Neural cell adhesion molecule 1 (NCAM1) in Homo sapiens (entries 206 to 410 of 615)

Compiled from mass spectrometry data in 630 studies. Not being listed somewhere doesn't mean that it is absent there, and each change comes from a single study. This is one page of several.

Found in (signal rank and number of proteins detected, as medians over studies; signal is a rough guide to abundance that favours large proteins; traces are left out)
KGN cells — #1600 of 4100 (3 studies, 380 to 1800)
U2OS cells — #2100 of 6600 (13 studies, middle half 1500 to 2700)
RD cells — #2200 of 7700 (2 studies, 480 to 4000)
stem cell-derived cerebral organoids — #1900 of 5600 (1 study)
bone marrow plasma cells — #1800 of 4900 (2 studies, 860 to 2800)
skeletal muscle — #1300 of 2500 (2 studies, 780 to 1800)
ileum — #1600 of 3500 (1 study)
U251 cells — #2000 of 5400 (3 studies, 1300 to 2000)
MO3.13 cells — #1200 of 2000 (3 studies, 540 to 1700)
SK-N-SH cells (Homo sapiens with Severe acute respiratory syndrome coronavirus 2) — #1800 of 4600 (1 study)
HT-1080 cells — #2100 of 6200 (4 studies, 1600 to 2900)
surgical drain fluid — #1100 of 1700 (1 study)
skull bone marrow — #1800 of 4300 (1 study)
Hs 578T cells — #2100 of 5800 (1 study)
HSMM-C3 cells — #1800 of 4100 (1 study)
infrarenal aorta — #1400 of 2300 (1 study)
SK-MEL-147 cells — #2500 of 8000 (1 study)
meningioma — #1300 of 2100 (1 study)
CHME3 cells — #1800 of 3800 (1 study)
ML-2 cells — #2200 of 5800 (1 study)
OVCAR-3 cells — #2700 of 8700 (2 studies, 2500 to 2900)
tumor — #2300 of 6200 (1 study)
THP-1 cells (Homo sapiens with Mycobacterium marinum) — #1700 of 3100 (1 study)
embryonic stem cells — #2900 of 9000 (1 study)
osteosarcoma cells — #2600 of 7100 (1 study)
786-O cells — #1400 of 2200 (1 study)
foreskin fibroblasts — #2900 of 9000 (1 study)
A375 cells — #2600 of 7100 (4 studies, 1800 to 4800)
HEK293 cells — #2600 of 6800 (32 studies, middle half 2000 to 3300)
NLF cells — #1900 of 3600 (1 study)
retinal pigment epithelium — #2700 of 7100 (1 study)
T-REx-293 cells — #2700 of 7100 (2 studies, 2400 to 3000)
temporal artery — #2100 of 4200 (1 study)
ovarian tumor — #2800 of 7300 (3 studies, 1900 to 3700)
QBI-293 cells — #2700 of 7000 (1 study)
iPSC-derived astrocytes (Homo sapiens with JC polyomavirus) — #2900 of 7600 (1 study)
HCT116 cells — #3100 of 9000 (3 studies, 1500 to 7400)
Caco-2 cells — #2900 of 7400 (1 study)
mammary xenograft tumor (Homo sapiens with Mus musculus) — #3000 of 8100 (1 study)
DKFZ-BT66 cells — #2600 of 5700 (1 study)
pancreatic islets — #2900 of 6900 (1 study)
cultured cancer cells — #3200 of 8300 (1 study)
HEK293T cells — #2800 of 6300 (28 studies, middle half 2300 to 3700)
U1 cells (Homo sapiens with Human immunodeficiency virus 1) — #2800 of 6400 (1 study)
thyroid gland — #2300 of 4100 (2 studies, 1900 to 2600)
HL-60 cells — #2700 of 5900 (1 study)
SKM-1 cells — #2800 of 6000 (1 study)
WM239A cells — #3100 of 7200 (1 study)
HEK293 Flp-In cells — #3400 of 8400 (1 study)
neuroepithelial stem cells — #2100 of 3200 (1 study)
skin — #2400 of 4200 (2 studies, 2000 to 2800)
pancreatic duct-like organoids — #2400 of 4200 (1 study)
HEK293A cells — #2500 of 4400 (1 study)
1321N1 cells — #3900 of 11000 (1 study)
lentoid bodies — #3600 of 8700 (1 study)
Huh7 xenograft tumor (Homo sapiens with Mus musculus) — #2600 of 4400 (1 study)
HFFF2 cells (Homo sapiens with Human betaherpesvirus 5) — #3200 of 6800 (1 study)
HD-MB03 cells — #2600 of 4300 (2 studies, 2400 to 2700)
Caco-2 cells (Homo sapiens with Severe acute respiratory syndrome coronavirus 2) — #3400 of 7400 (1 study)
AMO-1 cells — #2800 of 5300 (1 study)
stem cell-derived islets — #2700 of 4700 (1 study)
MM.1S cells — #3600 of 8300 (1 study)
skin fibroblasts — #3400 of 7300 (2 studies, 2600 to 4200)
HEK293T cells (Homo sapiens with Severe acute respiratory syndrome coronavirus 2) — #2900 of 5200 (1 study)
SUM159PT cells — #3000 of 5300 (1 study)
Huh1 cells — #3200 of 5900 (2 studies, 2400 to 3900)
KYSE-270 cells — #3800 of 8300 (1 study)
pancreatic tumor — #3800 of 8200 (2 studies, 3200 to 4500)
HFF-1 cells — #2700 of 4000 (1 study)
gingival fibroblasts (Homo sapiens with Human alphaherpesvirus 1) — #3100 of 5200 (1 study)
THP-1 macrophages — #3500 of 6300 (2 studies, 2300 to 4700)
Calu-3 cells (Homo sapiens with Severe acute respiratory syndrome coronavirus 2) — #3700 of 7400 (2 studies, 3100 to 4400)
occipital artery — #2800 of 4200 (1 study)
U-87 MG cells — #4000 of 7900 (2 studies)
pelvis — #3400 of 5400 (1 study)
HFFF2 cells — #3700 of 6700 (1 study)
granulosa cells — #3100 of 4600 (1 study)
Flp-In 293 cells — #4000 of 7700 (1 study)
MOLM-13 cells — #4100 of 7600 (2 studies, 3400 to 4800)
esophagus — #3600 of 6000 (1 study)
choroid plexus organoids — #3700 of 6300 (1 study)
293T cells — #4100 of 7600 (1 study)
kidney tubulointerstitium — #3900 of 6800 (1 study)
Calu-3 cells — #4100 of 7400 (1 study)
colorectal tumor — #4800 of 10000 (1 study)
LP-1 cells — #4400 of 8100 (1 study)
soleus muscle — #3700 of 5800 (1 study)
293T cells (Homo sapiens with Severe acute respiratory syndrome coronavirus 2) — #4200 of 7600 (1 study)
MDA-MB-468 cells — #4600 of 8800 (2 studies, 3600 to 5500)
induced pluripotent stem cells — #4300 of 7700 (4 studies, 2400 to 6300)
KG-1 cells — #3900 of 6000 (1 study)
kidney — #4000 of 6400 (1 study)
PEO1 cells — #4000 of 6300 (1 study)
peripheral blood leukemia cells — #3900 of 5800 (1 study)
vertebra — #3900 of 5700 (1 study)
THP-1 macrophages (Homo sapiens with Vaccinia virus) — #4500 of 7200 (1 study)
melanoma — #4600 of 7300 (1 study)
iPSC-derived retinal pigment epithelium — #4700 of 7600 (1 study)
placenta barrier model — #4500 of 7000 (1 study)
colon goblet cells — #4500 of 6800 (1 study)
exocrine pancreas — #4600 of 6700 (1 study)
synovial membrane — #4700 of 7000 (1 study)
colon organoids — #5000 of 7400 (1 study)
SEM cells — #5600 of 8100 (1 study)
head and neck squamous cell carcinoma tumor — #6100 of 9200 (1 study)
Huh7 cells — #7000 of 11000 (1 study)
LS180 cells — #7200 of 11000 (1 study)
SK-MEL-28 cells — #7400 of 11000 (1 study)

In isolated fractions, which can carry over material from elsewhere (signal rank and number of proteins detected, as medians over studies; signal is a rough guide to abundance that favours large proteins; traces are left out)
THP-1 cells, cell surface — #3 of 540 (1 study)
plasma cells, cell surface — #8 of 3500 (1 study)
hippocampus, RIPA buffer extract — #9 of 4200 (1 study)
SH-SY5Y cells, cell surface — #11 of 2300 (1 study)
retina, RIPA buffer extract — #16 of 4600 (1 study)
fetal cortex cerebroids, insoluble extracellular matrix fraction — #13 of 2500 (1 study)
neuroblastoma xenograft, plasma membrane — #21 of 4300 (1 study)
white matter, extracellular vesicles — #21 of 3500 (1 study)
myotubes, culture medium — #21 of 2500 (1 study)
spinal cord, synaptoneurosomes — #32 of 5500 (1 study)
prefrontal cortex, large extracellular vesicles — #14 of 1100 (1 study)
cerebral cortex, synaptoneurosomes — #32 of 5400 (1 study)
HF-TERT fibroblasts, cell surface (Homo sapiens with human cytomegalovirus) — #25 of 1700 (1 study)
cerebral organoids, extracellular vesicles — #24 of 1300 (1 study)
T128 cells, cell surface — #37 of 2800 (1 study)
middle frontal gyrus, membranes — #35 of 1700 (1 study)
NCI-H2081 cells, culture medium — #35 of 1400 (1 study)
caudate nucleus, extracellular vesicles — #27 of 840 (1 study)
hippocampus, extracellular vesicles — #29 of 870 (1 study)
hippocampus, lysis buffer extract — #67 of 4300 (1 study)
fetal cortex cerebroids, cellular CHAPS-soluble fraction — #55 of 2700 (1 study)
prefrontal cortex, extracellular vesicles — #34 of 820 (1 study)
Brodmann area 39 cortex, sarkosyl-insoluble fraction — #42 of 1200 (1 study)
appendix, lysosome-enriched fraction — #56 of 2100 (1 study)
brain, sarkosyl-insoluble fraction — #61 of 2500 (1 study)
NBL-S cells, plasma membrane — #86 of 4800 (1 study)
prefrontal cortex, small extracellular vesicles — #30 of 510 (1 study)
SH-SY5Y cells, mitochondria — #74 of 3000 (1 study)
SK-N-BE(2)-C cells, plasma membrane — #100 of 4900 (1 study)
cerebrospinal fluid, depleted of abundant proteins — #39 of 730 (4 studies, 33 to 58)
retina, lysis buffer extract — #97 of 4400 (1 study)
angular gyrus, Sarkosyl-soluble fraction — #96 of 4000 (1 study)
CD138+ myeloma plasma cells, cell surface — #29 of 330 (1 study)
cerebral cortex, synaptosomes — #47 of 840 (1 study)
brain, extracellular vesicles — #86 of 2400 (2 studies, 76 to 96)
Kelly cells, plasma membrane — #100 of 3400 (1 study)
frontal cortex, aggregate-depleted supernatant — #73 of 1500 (1 study)
fetal cortex cerebroids, soluble ECM fraction — #100 of 2800 (1 study)
myoblasts, membranes — #120 of 3000 (1 study)
iPSC-derived cardiomyocytes, culture medium — #93 of 1500 (1 study)
frontal cortex, extracellular matrix — #72 of 900 (1 study)
brain white matter, myelin — #180 of 4600 (1 study)
KG-1a cells, SMA-resistant membranes — #140 of 2700 (1 study)
rhabdomyosarcoma cells, membranes — #210 of 4500 (1 study)
RS4;11 cells, cell surface — #160 of 2600 (1 study)
lens, urea-insoluble fraction — #67 of 400 (1 study)
HEK293T cells, virus-like particles — #42 of 150 (1 study)
substantia nigra pars compacta, neuromelanin granules — #120 of 1200 (1 study)
frontal cortex, high-speed pellet — #120 of 1100 (1 study)
AMO-1 cells, cell surface — #180 of 2600 (3 studies, 120 to 200)
cingulate gyrus, sarkosyl-insoluble fraction — #120 of 1100 (1 study)
iPSC-derived astrocytes, extracellular vesicles — #230 of 3600 (1 study)
cerebrospinal fluid, extracellular vesicles — #82 of 470 (3 studies, 22 to 130)
NLF cells, plasma membrane — #250 of 4300 (1 study)
myeloma cell lines, cell surface — #120 of 850 (1 study)
NB-EBC1 cells, plasma membrane — #290 of 5000 (1 study)
kidney organoids, cellular fraction — #280 of 4100 (1 study)
NGP cells, plasma membrane — #330 of 5500 (1 study)
brain, total lysate — #150 of 1100 (1 study)
MRC-5 cells, membranes — #240 of 2800 (1 study)
subventricular zone, extracellular matrix — #120 of 700 (1 study)
iPSC-derived astrocytes, extracellular vesicles (Homo sapiens with JC polyomavirus) — #280 of 3600 (1 study)
skin fibroblasts, extracellular vesicles — #110 of 520 (1 study)
IMR-5 cells, plasma membrane — #330 of 4500 (1 study)
SH-SY5Y cells, plasma membrane — #330 of 4600 (1 study)
MOLM-14 cells, extracellular vesicles — #270 of 2800 (1 study)
LAPC-4 cells, extracellular vesicles — #400 of 5600 (1 study)
angular gyrus, sarkosyl-insoluble fraction — #470 of 7500 (1 study)
cerebrospinal fluid, bead-enriched fraction — #160 of 880 (1 study)
NB-19 cells, culture medium — #160 of 750 (1 study)
natural killer cells, extracellular vesicles — #160 of 700 (1 study)
cerebral cortex, sarkosyl-insoluble fraction — #250 of 1800 (1 study)
spinal cord, insoluble fraction — #160 of 690 (1 study)
blood serum, depleted of abundant proteins — #200 of 1100 (5 studies, 99 to 250)
HEK293T cells, extracellular vesicles — #360 of 3400 (2 studies, 220 to 510)
aqueous humor, depleted of abundant proteins — #150 of 530 (1 study)
iPSC-derived astrocytes, culture medium — #360 of 3100 (1 study)
HaCaT cells, cell surface — #210 of 1100 (1 study)
substantia nigra, synaptosomes — #210 of 1100 (1 study)
iPSC-derived cortical neurons, insoluble fraction — #370 of 3200 (1 study)
blood plasma, depleted of abundant proteins — #200 of 930 (10 studies, middle half 170 to 230)
cerebral cortex, microvessels — #550 of 6100 (1 study)
glioma cells, extracellular vesicles — #230 of 980 (1 study)
Kelly cells, culture medium — #200 of 690 (1 study)
blood plasma, extracellular vesicles — #320 of 1700 (2 studies, 65 to 580)
fibroblasts, culture medium — #290 of 1300 (1 study)
myeloma plasma cells, cell surface — #350 of 2000 (1 study)
HIPEC cells, extracellular vesicles — #380 of 2200 (1 study)
HEK293 cells, mitochondria — #690 of 6900 (3 studies, 560 to 1300)
HBEC34-KT cells, culture medium — #610 of 5000 (1 study)
HIPEC cells, extracellular vesicles (Homo sapiens with Human betaherpesvirus 5) — #470 of 2300 (1 study)
brain microvessels, microvessels — #400 of 1600 (1 study)
neuroblastoma tumoroids, culture medium — #360 of 1200 (1 study)
brain, extracellular matrix — #360 of 1200 (1 study)
frontal cortex, sarkosyl-insoluble fraction — #510 of 2100 (1 study)
HEK293T cells, culture medium — #450 of 1600 (1 study)
RPMI 8226 cells, cell surface — #700 of 3400 (1 study)